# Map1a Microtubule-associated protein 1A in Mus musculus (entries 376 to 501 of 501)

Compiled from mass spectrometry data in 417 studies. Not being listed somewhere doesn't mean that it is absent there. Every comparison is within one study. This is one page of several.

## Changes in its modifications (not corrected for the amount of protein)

- S2233 and/or S2234 phosphorylation (Q9QYR6): mouse Ba/F3 pro-B cells expressing JAK2 | EPO vs untreated, wild-type JAK2 | 2.6× lower (n=4)
- S2233 and/or S2234 phosphorylation (Q9QYR6): mouse Ba/F3 pro-B cells expressing JAK2 | ruxolitinib and EPO vs EPO alone, wild-type JAK2 | 5.5× higher (n=4)
- S2243 phosphorylation (Q9QYR6): mouse 3T3-L1 adipocytes differentiated in culture | dexamethasone vs untreated, both insulin-stimulated | 5.8× lower (n=4)
- S2603 phosphorylation (Q9QYR6): hippocampus of adult male C57BL/6N mice | pilocarpine-induced status epilepticus vs mock treatment, both 4 h after, diazepam given to both | 1.4× lower (n=4)
- S2603 phosphorylation (Q9QYR6): quiescent primary lung fibroblasts from mice, grown to confluence in culture | 450 mOsm/l medium vs 350 mOsm/l control, both at 37 °C | 1.7× higher (n=2)
- S2626 phosphorylation (Q9QYR6): hippocampus of adult male C57BL/6N mice | pilocarpine-induced status epilepticus vs mock treatment, both 4 h after, diazepam given to both | 1.4× lower (n=4)
- S2630 phosphorylation (Q9QYR6): hippocampus of adult male C57BL/6N mice | pilocarpine-induced status epilepticus vs mock treatment, both 4 h after, diazepam given to both | 1.4× higher (n=4)
- S2637 phosphorylation (Q9QYR6): hippocampus of adult male C57BL/6N mice | pilocarpine-induced status epilepticus vs mock treatment, both 4 h after, diazepam given to both | 1.3× higher (n=4)
- S2637 phosphorylation (Q9QYR6): quiescent primary lung fibroblasts from mice, grown to confluence in culture | 32 °C vs 37 °C, both in 350 mOsm/l medium | 2× higher (n=2)
- S319 phosphorylation (Q9QYR6): hippocampus of adult male C57BL/6N mice | pilocarpine-induced status epilepticus vs mock treatment, both 24 h after, diazepam given to both | 1.3× lower (n=4)
- S319 and/or S322 phosphorylation (Q9QYR6): mouse 3T3-L1 adipocytes differentiated in culture | dexamethasone vs untreated, both unstimulated | 2× lower (n=4)
- S322 phosphorylation (Q9QYR6): cultured hippocampal neurons from mouse embryos (DIV21) | high KCl (56 mM, 5 min) vs low KCl (5.6 mM, 5 min) | 1.4× lower (n=4)
- S499 phosphorylation (Q9QYR6): mouse 3T3-L1 adipocytes differentiated in culture | insulin (100 nM, 10 min) vs no insulin, in MPQ-treated cells | 3.4× higher (n=4)
- S526 and/or S527 phosphorylation (Q9QYR6): mouse 3T3-L1 adipocytes differentiated in culture | dexamethasone vs untreated, both insulin-stimulated | 1.8× lower (n=4)
- S526 and/or S527 phosphorylation (Q9QYR6): mouse Ba/F3 pro-B cells expressing JAK2 | EPO vs untreated, wild-type JAK2 | 2× lower (n=4)
- S526 and/or S527 phosphorylation (Q9QYR6): mouse Ba/F3 pro-B cells expressing JAK2 | ruxolitinib and EPO vs EPO alone, wild-type JAK2 | 1.8× higher (n=4)
- S526 and/or S527 phosphorylation (Q9QYR6): mouse Ba/F3 pro-B cells expressing JAK2 V617F | MEK inhibitor vs DMSO | 1.8× lower (n=4)
- S611 phosphorylation (Q9QYR6): mouse 3T3-L1 adipocytes differentiated in culture | chronic insulin vs untreated, both insulin-stimulated | 2.3× higher (n=4)
- S611 phosphorylation (Q9QYR6): mouse 3T3-L1 adipocytes differentiated in culture | dexamethasone vs untreated, both insulin-stimulated | 1.7× lower (n=4)
- S611 phosphorylation (Q9QYR6): mouse 3T3-L1 adipocytes differentiated in culture | dexamethasone vs untreated, both unstimulated | 1.8× lower (n=4)
- S611 phosphorylation (Q9QYR6): hippocampus of adult male C57BL/6N mice | pilocarpine-induced status epilepticus vs mock treatment, both 4 h after, diazepam given to both | 1.8× higher (n=4)
- S611 phosphorylation (Q9QYR6): hippocampus of adult male C57BL/6N mice | pilocarpine-induced status epilepticus vs mock treatment, 4 h, both given diazepam | 1.8× higher (n=4)
- S611 phosphorylation (Q9QYR6): quiescent primary lung fibroblasts from mice, grown to confluence in culture | 32 °C vs 37 °C, both in 350 mOsm/l medium | 1.9× lower (n=2)
- S644 phosphorylation (Q9QYR6): mouse 3T3-L1 adipocytes differentiated in culture | chronic insulin vs untreated, both insulin-stimulated | 2.1× higher (n=4)
- S644 phosphorylation (Q9QYR6): mouse 3T3-L1 adipocytes differentiated in culture | dexamethasone vs untreated, both insulin-stimulated | 2.3× lower (n=4)
- S644 phosphorylation (Q9QYR6): mouse 3T3-L1 adipocytes differentiated in culture | dexamethasone vs untreated, both unstimulated | 2.4× lower (n=4)
- S644 phosphorylation (Q9QYR6): quiescent primary lung fibroblasts from mice, grown to confluence in culture | 450 mOsm/l medium vs 350 mOsm/l control, both at 37 °C | 1.6× higher (n=2)
- S644 phosphorylation (Q9QYR6): mouse NIH3T3 cell clones stably expressing human Erk1 | BVD-523 vs no inhibitor, wild-type Erk1, day 3 | 2.4× higher (n=3)
- S667 phosphorylation (Q9QYR6): mouse 3T3-L1 adipocytes differentiated in culture | chronic insulin vs untreated, both insulin-stimulated | 2.3× higher (n=4)
- S667 phosphorylation (Q9QYR6): mouse 3T3-L1 adipocytes differentiated in culture | dexamethasone vs untreated, both insulin-stimulated | 2× lower (n=4)
- S667 phosphorylation (Q9QYR6): mouse 3T3-L1 adipocytes differentiated in culture | dexamethasone vs untreated, both unstimulated | 2× lower (n=4)
- S667 phosphorylation (Q9QYR6): quiescent primary lung fibroblasts from mice, grown to confluence in culture | 450 mOsm/l medium vs 350 mOsm/l control, both at 37 °C | 1.3× higher (n=2)
- S750 phosphorylation (Q9QYR6): cortex of 4-6 week-old mice | TrkC D240A;D242A knock-in vs wild type | 1.3× lower (n=4)
- S852 phosphorylation (Q9QYR6): hippocampus of adult male C57BL/6N mice | pilocarpine-induced status epilepticus vs mock treatment, both 4 h after, diazepam given to both | 1.3× higher (n=4)
- S876 phosphorylation (Q9QYR6): hippocampus of adult male C57BL/6N mice | pilocarpine-induced status epilepticus vs mock treatment, both 24 h after, diazepam given to both | 1.4× lower (n=4)
- S890 phosphorylation (Q9QYR6): cultured hippocampal neurons from mouse embryos (DIV21) | high KCl (56 mM, 5 min) vs low KCl (5.6 mM, 5 min) | 1.4× higher (n=4)
- S895 phosphorylation (Q9QYR6): quiescent primary lung fibroblasts from mice, grown to confluence in culture | 32 °C vs 37 °C, both in 350 mOsm/l medium | 1.5× higher (n=2)
- S898 phosphorylation (Q9QYR6): mouse Ba/F3 pro-B cells expressing JAK2 | JAK2 V617F vs wild-type JAK2, both untreated | quantified only in V617F untreated (n=4)
- S898 phosphorylation (Q9QYR6): mouse Ba/F3 pro-B cells expressing JAK2 | EPO vs untreated, wild-type JAK2 | quantified only in WT EPO (n=4)
- S898 phosphorylation (Q9QYR6): mouse Ba/F3 pro-B cells expressing JAK2 | ruxolitinib and EPO vs EPO alone, wild-type JAK2 | 1.6× higher (n=4)
- S898 phosphorylation (Q9QYR6): cultured hippocampal neurons from mouse embryos (DIV21) | high KCl (56 mM, 5 min) vs low KCl (5.6 mM, 5 min) | 1.5× higher (n=4)
- S898 phosphorylation (Q9QYR6): quiescent primary lung fibroblasts from mice, grown to confluence in culture | 450 mOsm/l medium vs 350 mOsm/l control, both at 37 °C | 1.5× higher (n=2)
- S898 phosphorylation (Q9QYR6): quiescent primary lung fibroblasts from mice, grown to confluence in culture | 32 °C vs 37 °C, both in 350 mOsm/l medium | 1.6× higher (n=2)
- S899 phosphorylation (Q9QYR6): quiescent primary lung fibroblasts from mice, grown to confluence in culture | 450 mOsm/l medium vs 350 mOsm/l control, both at 37 °C | 1.5× higher (n=2)
- S899 phosphorylation (Q9QYR6): quiescent primary lung fibroblasts from mice, grown to confluence in culture | 32 °C vs 37 °C, both in 350 mOsm/l medium | 1.5× higher (n=2)
- S908 phosphorylation (Q9QYR6): mouse 3T3-L1 adipocytes differentiated in culture | chronic insulin vs untreated, both insulin-stimulated | 2× higher (n=4)
- S908 phosphorylation (Q9QYR6): mouse 3T3-L1 adipocytes differentiated in culture | dexamethasone vs untreated, both insulin-stimulated | 2× lower (n=4)
- S908 phosphorylation (Q9QYR6): mouse 3T3-L1 adipocytes differentiated in culture | dexamethasone vs untreated, both unstimulated | 2× lower (n=4)
- S908 phosphorylation (Q9QYR6): ULK1/ULK2 double knockout mouse embryonic fibroblasts | HBSS starvation (1 h) vs fed DMEM, in ULK1-re-expressing cells | 1.9× higher (n=5)
- S981 phosphorylation (Q9QYR6): mouse 3T3-L1 adipocytes differentiated in culture | chronic insulin vs untreated, both insulin-stimulated | 1.8× higher (n=4)
- S981 phosphorylation (Q9QYR6): mouse 3T3-L1 adipocytes differentiated in culture | dexamethasone vs untreated, both insulin-stimulated | 1.8× lower (n=4)
- S981 phosphorylation (Q9QYR6): mouse 3T3-L1 adipocytes differentiated in culture | TNF vs untreated, both insulin-stimulated | 1.6× higher (n=4)
- S981 phosphorylation (Q9QYR6): mouse 3T3-L1 adipocytes differentiated in culture | dexamethasone vs untreated, both unstimulated | 1.6× lower (n=4)
- S981 phosphorylation (Q9QYR6): mouse Ba/F3 pro-B cells expressing JAK2 | ruxolitinib and EPO vs EPO alone, wild-type JAK2 | quantified only in WT RUX+EPO (n=4)
- S981 phosphorylation (Q9QYR6): mouse embryonic stem cells grown in SILAC medium | etoposide (0.5 µM, 4 h) vs untreated | 2× higher (n=2)
- S991 phosphorylation (Q9QYR6): mouse 3T3-L1 adipocytes differentiated in culture | LY2090314 (100 nM, 20 min) vs DMSO | 2.4× higher (n=4)
- S991 phosphorylation (Q9QYR6): mouse 3T3-L1 adipocytes differentiated in culture | chronic insulin vs untreated, both insulin-stimulated | 2× higher (n=4)
- S991 phosphorylation (Q9QYR6): mouse 3T3-L1 adipocytes differentiated in culture | dexamethasone vs untreated, both insulin-stimulated | 2× lower (n=4)
- S991 phosphorylation (Q9QYR6): mouse 3T3-L1 adipocytes differentiated in culture | dexamethasone vs untreated, both unstimulated | 1.7× lower (n=4)
- S991 phosphorylation (Q9QYR6): cortex of 4-6 week-old mice | TrkC D240A;D242A knock-in vs wild type | 2.3× lower (n=4)
- S991 phosphorylation (Q9QYR6): cultured hippocampal neurons from mouse embryos (DIV21) | high KCl (56 mM, 5 min) vs low KCl (5.6 mM, 5 min) | 1.5× higher (n=4)
- S991 and/or S1008 phosphorylation (Q9QYR6): quiescent primary lung fibroblasts from mice, grown to confluence in culture | 450 mOsm/l medium vs 350 mOsm/l control, both at 37 °C | 1.4× higher (n=2)
- S991+S1008 phosphorylation (Q9QYR6): cortex of 4-6 week-old mice | TrkC D240A;D242A knock-in vs wild type | 1.6× lower (n=4)
- S991+S1008 phosphorylation (Q9QYR6): hippocampus of 4-week-old mice | TrkC D240A;D242A knock-in vs wild type | 1.3× lower (n=4)
- S999 phosphorylation (Q9QYR6): mouse 3T3-L1 adipocytes differentiated in culture | chronic insulin vs untreated, both insulin-stimulated | 2.3× higher (n=4)
- S999 phosphorylation (Q9QYR6): mouse 3T3-L1 adipocytes differentiated in culture | dexamethasone vs untreated, both insulin-stimulated | 1.9× lower (n=4)
- S999 phosphorylation (Q9QYR6): mouse 3T3-L1 adipocytes differentiated in culture | TNF vs untreated, both insulin-stimulated | 1.6× higher (n=4)
- T1003 phosphorylation (Q9QYR6): mouse 3T3-L1 adipocytes differentiated in culture | chronic insulin vs untreated, both insulin-stimulated | 2.5× higher (n=4)
- T1003 phosphorylation (Q9QYR6): mouse 3T3-L1 adipocytes differentiated in culture | dexamethasone vs untreated, both insulin-stimulated | 2× lower (n=4)
- T1156 phosphorylation (Q9QYR6): ULK1/ULK2 double knockout mouse embryonic fibroblasts | HBSS starvation (1 h) vs fed DMEM, in ULK1-re-expressing cells | 1.9× higher (n=5)
- T1156 phosphorylation (Q9QYR6): quiescent primary lung fibroblasts from mice, grown to confluence in culture | 32 °C vs 37 °C, both in 350 mOsm/l medium | 1.5× higher (n=2)
- T1162 phosphorylation (Q9QYR6): 3T3-L1 adipocytes differentiated in culture from fibroblasts | insulin stimulation vs no insulin, both untreated | 3.1× higher (n=4)
- T1162 phosphorylation (Q9QYR6): mouse 3T3-L1 adipocytes differentiated in culture | insulin (100 nM, 10 min) vs no insulin, in control cells | 3× higher (n=6)
- T1162 phosphorylation (Q9QYR6): mouse 3T3-L1 adipocytes differentiated in culture | insulin (100 nM, 10 min) vs no insulin, in TNF-treated cells | 1.9× higher (n=4)
- T1162 phosphorylation (Q9QYR6): mouse 3T3-L1 adipocytes differentiated in culture | insulin (100 nM, 10 min) vs no insulin, in MPQ-treated cells | 2.9× higher (n=4)
- T1162 phosphorylation (Q9QYR6): mouse 3T3-L1 adipocytes differentiated in culture | chronic insulin vs untreated, both insulin-stimulated | 1.7× lower (n=4); this study has 3 more such comparisons
- T1181 phosphorylation (Q9QYR6): hippocampus of adult male C57BL/6N mice | pilocarpine-induced status epilepticus vs mock treatment, both 4 h after, diazepam given to both | 1.8× higher (n=4)
- T1550 phosphorylation (Q9QYR6): cortex of 4-6 week-old mice | TrkC D240A;D242A knock-in vs wild type | 1.5× higher (n=4)
- T1575+S1580 phosphorylation (Q9QYR6): cortex of 4-6 week-old mice | TrkC D240A;D242A knock-in vs wild type | 1.5× higher (n=4)
- T1633 phosphorylation (Q9QYR6): mouse 3T3-L1 adipocytes differentiated in culture | insulin (100 nM, 10 min) vs no insulin, in control cells | 2.9× higher (n=6)
- T1633 phosphorylation (Q9QYR6): mouse 3T3-L1 adipocytes differentiated in culture | chronic insulin vs untreated, both insulin-stimulated | 3.7× higher (n=4)
- T1633 phosphorylation (Q9QYR6): mouse 3T3-L1 adipocytes differentiated in culture | dexamethasone vs untreated, both insulin-stimulated | 2.2× lower (n=4)
- T1633 phosphorylation (Q9QYR6): mouse 3T3-L1 adipocytes differentiated in culture | dexamethasone vs untreated, both unstimulated | 2.2× higher (n=4)
- T1717 phosphorylation (Q9QYR6): 3T3-L1 adipocytes differentiated in culture from fibroblasts | BCNU and auranofin (2 h) vs untreated, both stimulated with insulin | 4.8× higher (n=4)
- T1806 phosphorylation (Q9QYR6): cortex of 4-6 week-old mice | TrkC D240A;D242A knock-in vs wild type | 1.7× higher (n=4)
- T1806 phosphorylation (Q9QYR6): hippocampus of 4-week-old mice | TrkC D240A;D242A knock-in vs wild type | 1.9× higher (n=4)
- T1928 phosphorylation (Q9QYR6): cultured hippocampal neurons from mouse embryos (DIV21) | high KCl (56 mM, 5 min) vs low KCl (5.6 mM, 5 min) | 1.6× lower (n=4)
- T2013 phosphorylation (Q9QYR6): hippocampus of adult male C57BL/6N mice | pilocarpine-induced status epilepticus vs mock treatment, both 4 h after, diazepam given to both | 1.5× higher (n=4)
- T2031 phosphorylation (Q9QYR6): mouse 3T3-L1 adipocytes differentiated in culture | dexamethasone vs untreated, both insulin-stimulated | 2.4× lower (n=4)
- T2031 phosphorylation (Q9QYR6): hippocampus of adult male C57BL/6N mice | pilocarpine-induced status epilepticus vs mock treatment, both 4 h after, diazepam given to both | 1.7× higher (n=4)
- T2064 phosphorylation (Q9QYR6): mouse 3T3-L1 adipocytes differentiated in culture | chronic insulin vs untreated, both insulin-stimulated | 1.9× higher (n=4)
- T2064 phosphorylation (Q9QYR6): mouse 3T3-L1 adipocytes differentiated in culture | TNF vs untreated, both insulin-stimulated | 1.7× higher (n=4)
- T2064 phosphorylation (Q9QYR6): cultured hippocampal neurons from mouse embryos (DIV21) | high KCl (56 mM, 5 min) vs low KCl (5.6 mM, 5 min) | 1.3× lower (n=4)
- T2064+S2066 phosphorylation (Q9QYR6): hippocampus of 4-week-old mice | TrkC D240A;D242A knock-in vs wild type | 1.3× higher (n=4)
- T2182 phosphorylation (Q9QYR6): 3T3-L1 adipocytes differentiated in culture from fibroblasts | BCNU and auranofin (2 h) vs untreated, both stimulated with insulin | 1.8× higher (n=4)
- T2182 phosphorylation (Q9QYR6): 3T3-L1 adipocytes differentiated in culture from fibroblasts | insulin stimulation vs no insulin, both untreated | 3.4× higher (n=4)
- T2182 phosphorylation (Q9QYR6): mouse 3T3-L1 adipocytes differentiated in culture | insulin (100 nM, 10 min) vs no insulin, in control cells | 7.4× higher (n=6)
- T2182 phosphorylation (Q9QYR6): mouse 3T3-L1 adipocytes differentiated in culture | insulin (100 nM, 10 min) vs no insulin, in chronic insulin-treated cells | 3× higher (n=4)
- T2182 phosphorylation (Q9QYR6): mouse 3T3-L1 adipocytes differentiated in culture | insulin (100 nM, 10 min) vs no insulin, in dexamethasone-treated cells | 7.2× higher (n=4)
- T2182 phosphorylation (Q9QYR6): mouse 3T3-L1 adipocytes differentiated in culture | insulin (100 nM, 10 min) vs no insulin, in TNF-treated cells | 4.8× higher (n=4); this study has 5 more such comparisons
- T2182 phosphorylation (Q9QYR6): brain (anterior left hemisphere) of mice | P301S (PS19) tauopathy model vs wild type | 1.7× higher (n=4)
- T2182 phosphorylation (Q9QYR6): Erk1-knockout, Erk2-null mouse embryonic stem cells expressing analogue-sensitive Erk2 Q103A and inducible cRAF-ErT2 | 4OHT induction of cRAF-ErT2 (2 h) vs non-induced, both with DMSO | 2.1× higher (n=3)
- T2182 phosphorylation (Q9QYR6): Erk1-knockout, Erk2-null mouse embryonic stem cells expressing analogue-sensitive Erk2 Q103A and inducible cRAF-ErT2 | 1-NM-PP1 vs DMSO pretreatment, both with 4OHT induction | 1.9× lower (n=3)
- T2182 phosphorylation (Q9QYR6): cultured hippocampal neurons from mouse embryos (DIV21) | high KCl (56 mM, 5 min) vs low KCl (5.6 mM, 5 min) | 1.7× lower (n=4)
- T2182 phosphorylation (Q9QYR6): quiescent primary lung fibroblasts from mice, grown to confluence in culture | 32 °C vs 37 °C, both in 350 mOsm/l medium | 1.9× lower (n=2)
- T2182 phosphorylation (Q9QYR6): mouse NIH3T3 cell clones stably expressing human Erk1 | day 3 vs day 1 after plating, wild-type Erk1 | 2.6× lower (n=3)
- T2182 phosphorylation (Q9QYR6): mouse NIH3T3 cell clones stably expressing human Erk1 | day 3 vs day 1 after plating, Erk1 R84H | 6.3× lower (n=3)
- T2182 phosphorylation (Q9QYR6): mouse NIH3T3 cell clones stably expressing human Erk1 | day 3 vs day 1 after plating, Erk1 R84S | 4× lower (n=3)
- T2182 phosphorylation (Q9QYR6): mouse NIH3T3 cell clones stably expressing human Erk1 | BVD-523 vs no inhibitor, Erk1 R84S, day 3 | 4.9× lower (n=3)
- T2239 phosphorylation (Q9QYR6): mouse 3T3-L1 adipocytes differentiated in culture | insulin (100 nM, 10 min) vs no insulin, in control cells | 2.6× higher (n=6)
- T2605 phosphorylation (Q9QYR6): hippocampus of adult male C57BL/6N mice | pilocarpine-induced status epilepticus vs mock treatment, both 4 h after, diazepam given to both | 1.3× lower (n=4)
- T2624 phosphorylation (Q9QYR6): mouse 3T3-L1 adipocytes differentiated in culture | chronic insulin vs untreated, both insulin-stimulated | 3.3× higher (n=4)
- T2624 phosphorylation (Q9QYR6): mouse 3T3-L1 adipocytes differentiated in culture | dexamethasone vs untreated, both insulin-stimulated | 1.5× lower (n=4)
- T2629 phosphorylation (Q9QYR6): hippocampus of adult male C57BL/6N mice | pilocarpine-induced status epilepticus vs mock treatment, both 4 h after, diazepam given to both | 1.6× lower (n=4)
- T452 phosphorylation (Q9QYR6): cortex of 4-6 week-old mice | TrkC D240A;D242A knock-in vs wild type | 1.6× higher (n=4)
- T452 phosphorylation (Q9QYR6): hippocampus of 4-week-old mice | TrkC D240A;D242A knock-in vs wild type | 1.4× higher (n=4)
- T504 phosphorylation (Q9QYR6): mouse 3T3-L1 adipocytes differentiated in culture | insulin (100 nM, 10 min) vs no insulin, in control cells | 3.5× higher (n=6)
- T504 phosphorylation (Q9QYR6): mouse 3T3-L1 adipocytes differentiated in culture | insulin (100 nM, 10 min) vs no insulin, in MPQ-treated cells | 5.7× higher (n=4)
- T504 phosphorylation (Q9QYR6): mouse 3T3-L1 adipocytes differentiated in culture | insulin (100 nM, 10 min) vs no insulin, in antimycin A-treated cells | 2.1× higher (n=4)
- T504 phosphorylation (Q9QYR6): mouse 3T3-L1 adipocytes differentiated in culture | chronic insulin vs untreated, both insulin-stimulated | 1.7× lower (n=4)
- T504 phosphorylation (Q9QYR6): mouse 3T3-L1 adipocytes differentiated in culture | dexamethasone vs untreated, both insulin-stimulated | 6.2× lower (n=4)
- T504 phosphorylation (Q9QYR6): quiescent primary lung fibroblasts from mice, grown to confluence in culture | 32 °C vs 37 °C, both in 350 mOsm/l medium | 1.3× higher (n=2)
- T893 phosphorylation (Q9QYR6): quiescent primary lung fibroblasts from mice, grown to confluence in culture | 450 mOsm/l medium vs 350 mOsm/l control, both at 37 °C | 1.5× higher (n=2)
- T893 phosphorylation (Q9QYR6): quiescent primary lung fibroblasts from mice, grown to confluence in culture | 32 °C vs 37 °C, both in 350 mOsm/l medium | 1.5× higher (n=2)
- T897 phosphorylation (Q9QYR6): mouse Ba/F3 pro-B cells expressing JAK2 | JAK2 V617F vs wild-type JAK2, both untreated | quantified only in V617F untreated (n=4)
- T897 phosphorylation (Q9QYR6): mouse Ba/F3 pro-B cells expressing JAK2 | ruxolitinib and EPO vs EPO alone, wild-type JAK2 | 1.5× higher (n=4)